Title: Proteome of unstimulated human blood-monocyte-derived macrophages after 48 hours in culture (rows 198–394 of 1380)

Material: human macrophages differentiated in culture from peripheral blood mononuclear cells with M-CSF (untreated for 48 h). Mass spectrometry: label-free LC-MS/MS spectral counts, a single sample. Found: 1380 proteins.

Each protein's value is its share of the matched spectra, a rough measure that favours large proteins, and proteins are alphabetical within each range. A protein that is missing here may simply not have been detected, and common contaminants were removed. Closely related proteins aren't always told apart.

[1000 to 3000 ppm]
* ALDH2 (Aldehyde dehydrogenase, mitochondrial) [P05091]
* APOE (Apolipoprotein E) [P02649]
* ATIC (Bifunctional purine biosynthesis protein ATIC) [P31939]
* ATP6V1C1 (V-type proton ATPase subunit C 1) [P21283]
* CAPZA1 (F-actin-capping protein subunit alpha-1) [P52907]
* COPB1 (Coatomer subunit beta) [P53618]
* CTSB (Cathepsin B) [P07858]
* CYP27A1 (Sterol 26-hydroxylase, mitochondrial) [Q02318]
* DPP3 (Dipeptidyl peptidase 3) [Q9NY33]
* EEF1G (Elongation factor 1-gamma) [P26641]
* EZR (Ezrin) [P15311]
* IARS2 (Isoleucine--tRNA ligase, mitochondrial) [Q9NSE4]
* LETM1 (Mitochondrial proton/calcium exchanger protein) [O95202]
* LGALS1 (Galectin-1) [P09382]
* NCEH1 (Neutral cholesterol ester hydrolase 1) [Q6PIU2]
* NUCB1 (Nucleobindin-1) [Q02818]
* PECAM1 (Platelet endothelial cell adhesion molecule) [P16284]
* PRKCSH (Glucosidase 2 subunit beta) [P14314]
* RAB11B (Ras-related protein Rab-11B) [Q15907]
* SEPTIN9 (Septin-9) [Q9UHD8]
* SLC25A5 (ADP/ATP translocase 2) [P05141]

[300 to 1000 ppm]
* A2M (Alpha-2-macroglobulin) [P01023]
* AARS1 (Alanine--tRNA ligase, cytoplasmic) [P49588]
* ABHD12 (Lysophosphatidylserine lipase ABHD12) [Q8N2K0]
* ACOT1 (Acyl-coenzyme A thioesterase 1) [Q86TX2]
* ACTR2 (Actin-related protein 2) [P61160]
* AFG3L2 (Mitochondrial inner membrane m-AAA protease component AFG3L2) [Q9Y4W6]
* AHCY (Adenosylhomocysteinase) [P23526]
* AHSA1 (Activator of 90 kDa heat shock protein ATPase homolog 1) [O95433]
* AIFM1 (Apoptosis-inducing factor 1, mitochondrial) [O95831]
* AK2 (Adenylate kinase 2, mitochondrial) [P54819]
* ALDH1A1 (Aldehyde dehydrogenase 1A1) [P00352]
* ALDH3A2 (Aldehyde dehydrogenase family 3 member A2) [P51648]
* APEH (Acylamino-acid-releasing enzyme) [P13798]
* ARAP1 (Arf-GAP with Rho-GAP domain, ANK repeat and PH domain-containing protein 1) [Q96P48]
* ARCN1 (Coatomer subunit delta) [P48444]
* ARHGDIA (Rho GDP-dissociation inhibitor 1) [P52565]
* ARHGDIB (Rho GDP-dissociation inhibitor 2) [P52566]
* ASAH1 (Acid ceramidase) [Q13510]
* ASPH (Aspartyl/asparaginyl beta-hydroxylase) [Q12797]
* ATL3 (Atlastin-3) [Q6DD88]
* ATP6V1E1 (V-type proton ATPase subunit E 1) [P36543]
* ATP6V1H (V-type proton ATPase subunit H) [Q9UI12]
* BASP1 (Brain acid soluble protein 1) [P80723]
* BZW1 (eIF5-mimic protein 2) [Q7L1Q6]
* CAB39 (Calcium-binding protein 39) [Q9Y376]
* CALM1 (Calmodulin-1) [P0DP23]
* CALU (Calumenin) [O43852]
* CAPN1 (Calpain-1 catalytic subunit) [P07384]
* CAPZB (F-actin-capping protein subunit beta) [P47756]
* CBR1 (Carbonyl reductase [NADPH] 1) [P16152]
* CCDC88A (Girdin) [Q3V6T2]
* CCT3 (T-complex protein 1 subunit gamma) [P49368]
* CCT4 (T-complex protein 1 subunit delta) [P50991]
* CCT6A (T-complex protein 1 subunit zeta) [P40227]
* CHI3L1 (Chitinase-3-like protein 1) [P36222]
* CHIT1 (Chitotriosidase-1) [Q13231]
* COLGALT1 (Procollagen galactosyltransferase 1) [Q8NBJ5]
* COPB2 (Coatomer subunit beta') [P35606]
* CORO1C (Coronin-1C) [Q9ULV4]
* CORO7 (Coronin-7) [P57737]
* CS (Citrate synthase, mitochondrial) [O75390]
* CTSS (Cathepsin S) [P25774]
* CYB5R3 (NADH-cytochrome b5 reductase 3) [P00387]
* CYBB (NADPH oxidase 2) [P04839]
* CYRIB (CYFIP-related Rac1 interactor B) [Q9NUQ9]
* DARS1 (Aspartate--tRNA ligase, cytoplasmic) [P14868]
* DBI (Acyl-CoA-binding protein) [P07108]
* DDX1 (ATP-dependent RNA helicase DDX1) [Q92499]
* DDX39B (Spliceosome RNA helicase DDX39B) [Q13838]
* DDX3X (ATP-dependent RNA helicase DDX3X) [O00571]
* DECR1 (2,4-dienoyl-CoA reductase [(3E)-enoyl-CoA-producing], mitochondrial) [Q16698]
* DHX9 (ATP-dependent RNA helicase A) [Q08211]
* DPYSL3 (Dihydropyrimidinase-related protein 3) [Q14195]
* EHD1 (EH domain-containing protein 1) [Q9H4M9]
* EIF3CL (Eukaryotic translation initiation factor 3 subunit C-like protein) [B5ME19]
* EIF4A1 (Eukaryotic initiation factor 4A-I) [P60842]
* EIF4G1 (Eukaryotic translation initiation factor 4 gamma 1) [Q04637]
* EPHX1 (Epoxide hydrolase 1) [P07099]
* ERMP1 (Endoplasmic reticulum metallopeptidase 1) [Q7Z2K6]
* ERP44 (Endoplasmic reticulum resident protein 44) [Q9BS26]
* ESYT1 (Extended synaptotagmin-1) [Q9BSJ8]
* ETFB (Electron transfer flavoprotein subunit beta) [P38117]
* FABP3 (Fatty acid-binding protein, heart) [P05413]
* FABP4 (Fatty acid-binding protein, adipocyte) [P15090]
* FGR (Tyrosine-protein kinase Fgr) [P09769]
* FH (Fumarate hydratase, mitochondrial) [P07954]
* FLII (Protein flightless-1 homolog) [Q13045]
* FMNL1 (Formin-like protein 1) [O95466]
* FTH1 (Ferritin heavy chain) [P02794]
* GAA (Lysosomal alpha-glucosidase) [P10253]
* GALM (Galactose mutarotase) [Q96C23]
* GARS1 (Glycine--tRNA ligase) [P41250]
* GCLC (Glutamate--cysteine ligase catalytic subunit) [P48506]
* GCN1 (Stalled ribosome sensor GCN1) [Q92616]
* GSS (Glutathione synthetase) [P48637]
* GSTP1 (Glutathione S-transferase P) [P09211]
* GUSB (Beta-glucuronidase) [P08236]
* HARS1 (Histidine--tRNA ligase, cytoplasmic) [P12081]
* HCLS1 (Hematopoietic lineage cell-specific protein) [P14317]
* HEXA (Beta-hexosaminidase subunit alpha) [P06865]
* HEXB (Beta-hexosaminidase subunit beta) [P07686]
* HINT1 (Adenosine 5'-monophosphoramidase HINT1) [P49773]
* HLA-C (HLA class I histocompatibility antigen, C alpha chain) [P10321]
* HNRNPA2B1 (Heterogeneous nuclear ribonucleoproteins A2/B1) [P22626]
* HNRNPH1 (Heterogeneous nuclear ribonucleoprotein H) [P31943]
* HNRNPM (Heterogeneous nuclear ribonucleoprotein M) [P52272]
* HSP90AB1 (Heat shock protein HSP 90-beta) [P08238]
* HSPB1 (Heat shock protein beta-1) [P04792]
* HSPH1 (Heat shock protein 105 kDa) [Q92598]
* IARS1 (Isoleucine--tRNA ligase, cytoplasmic) [P41252]
* IL4I1 (L-amino-acid oxidase) [Q96RQ9]
* ILF3 (Interleukin enhancer-binding factor 3) [Q12906]
* ILK (Scaffold protein ILK) [Q13418]
* ITGB1 (Integrin beta-1) [P05556]
* KARS1 (Lysine--tRNA ligase) [Q15046]
* KHSRP (Far upstream element-binding protein 2) [Q92945]
* KIF5B (Kinesin-1 heavy chain) [P33176]
* LACTB (Serine beta-lactamase-like protein LACTB, mitochondrial) [P83111]
* LASP1 (LIM and SH3 domain protein 1) [Q14847]
* LDHA (L-lactate dehydrogenase A chain) [P00338]
* LMAN2 (Vesicular integral-membrane protein VIP36) [Q12907]
* MACROH2A1 (Core histone macro-H2A.1) [O75367]
* MAP4 (Microtubule-associated protein 4) [P27816]
* MDH1 (Malate dehydrogenase, cytoplasmic) [P40925]
* MGLL (Monoglyceride lipase) [Q99685]
* MMP9 (Matrix metalloproteinase-9) [P14780]
* MRC1 (Macrophage mannose receptor 1) [P22897]
* MYL12A (Myosin regulatory light chain 12A) [P19105]
* MYL6 (Myosin light polypeptide 6) [P60660]
* NAMPT (Nicotinamide phosphoribosyltransferase) [P43490]
* NAPA (Alpha-soluble NSF attachment protein) [P54920]
* NME2 (Nucleoside diphosphate kinase B) [P22392]
* OPA1 (Dynamin-like GTPase OPA1, mitochondrial) [O60313]
* PAK2 (Serine/threonine-protein kinase PAK 2) [Q13177]
* PCK2 (Phosphoenolpyruvate carboxykinase [GTP], mitochondrial) [Q16822]
* PDIA6 (Protein disulfide-isomerase A6) [Q15084]
* PGM2 (Phosphopentomutase) [Q96G03]
* PLEK (Pleckstrin) [P08567]
* PLIN3 (Perilipin-3) [O60664]
* PNP (Purine nucleoside phosphorylase) [P00491]
* PPIA (Peptidyl-prolyl cis-trans isomerase A) [P62937]
* PPIB (Peptidyl-prolyl cis-trans isomerase B) [P23284]
* PRAM1 (PML-RARA-regulated adapter molecule 1) [Q96QH2]
* PRKDC (DNA-dependent protein kinase catalytic subunit) [P78527]
* PSMC2 (26S proteasome regulatory subunit 7) [P35998]
* PSMC6 (26S proteasome regulatory subunit 10B) [P62333]
* PSMD1 (26S proteasome non-ATPase regulatory subunit 1) [Q99460]
* PSMD11 (26S proteasome non-ATPase regulatory subunit 11) [O00231]
* PSMD13 (26S proteasome non-ATPase regulatory subunit 13) [Q9UNM6]
* PSME1 (Proteasome activator complex subunit 1) [Q06323]
* PSME2 (Proteasome activator complex subunit 2) [Q9UL46]
* PTBP1 (Polypyrimidine tract-binding protein 1) [P26599]
* PYGB (Glycogen phosphorylase, brain form) [P11216]
* QARS1 (Glutamine--tRNA ligase) [P47897]
* RAB14 (Ras-related protein Rab-14) [P61106]
* RAB1A (Ras-related protein Rab-1A) [P62820]
* RAB7A (Ras-related protein Rab-7a) [P51149]
* RAP1B (Ras-related protein Rap-1b) [P61224]
* RARS1 (Arginine--tRNA ligase, cytoplasmic) [P54136]
* RPL4 (Large ribosomal subunit protein uL4) [P36578]
* RPL6 (Large ribosomal subunit protein eL6) [Q02878]
* RPN2 (Dolichyl-diphosphooligosaccharide--protein glycosyltransferase subunit 2) [P04844]
* RPS3 (Small ribosomal subunit protein uS3) [P23396]
* RPS3A (Small ribosomal subunit protein eS1) [P61247]
* RPS6KA1 (Ribosomal protein S6 kinase alpha-1) [Q15418]
* RTCB (RNA-splicing ligase RtcB homolog) [Q9Y3I0]
* S100A11 (Protein S100-A11) [P31949]
* S100A9 (Protein S100-A9) [P06702]
* SCARB2 (Lysosome membrane protein 2) [Q14108]
* SCP2 (Sterol carrier protein 2) [P22307]
* SEC31A (Protein transport protein Sec31A) [O94979]
* SF3B1 (Splicing factor 3B subunit 1) [O75533]
* SFXN3 (Sideroflexin-3) [Q9BWM7]
* SH3BP1 (SH3 domain-binding protein 1) [Q9Y3L3]
* SHMT2 (Serine hydroxymethyltransferase, mitochondrial) [P34897]
* STIM1 (Stromal interaction molecule 1) [Q13586]
* STXBP2 (Syntaxin-binding protein 2) [Q15833]
* SUCLG2 (Succinate--CoA ligase [GDP-forming] subunit beta, mitochondrial) [Q96I99]
* SULT1A1 (Sulfotransferase 1A1) [P50225]
* SYNCRIP (Heterogeneous nuclear ribonucleoprotein Q) [O60506]
* TAGLN2 (Transgelin-2) [P37802]
* TBXAS1 (Thromboxane-A synthase) [P24557]
* TF (Serotransferrin) [P02787]
* TMEM43 (Transmembrane protein 43) [Q9BTV4]
* TRAP1 (Heat shock protein 75 kDa, mitochondrial) [Q12931]
* TUFM (Elongation factor Tu, mitochondrial) [P49411]
* UFL1 (E3 UFM1-protein ligase 1) [O94874]
* UGP2 (UTP--glucose-1-phosphate uridylyltransferase) [Q16851]
* UQCRC1 (Cytochrome b-c1 complex subunit 1, mitochondrial) [P31930]
* UQCRC2 (Cytochrome b-c1 complex subunit 2, mitochondrial) [P22695]
* USP14 (Ubiquitin carboxyl-terminal hydrolase 14) [P54578]
* VARS1 (Valine--tRNA ligase) [P26640]
* VASP (Vasodilator-stimulated phosphoprotein) [P50552]
* VDAC1 (Non-selective voltage-gated ion channel VDAC1) [P21796]
* VPS26A (Vacuolar protein sorting-associated protein 26A) [O75436]
* XRCC5 (X-ray repair cross-complementing protein 5) [P13010]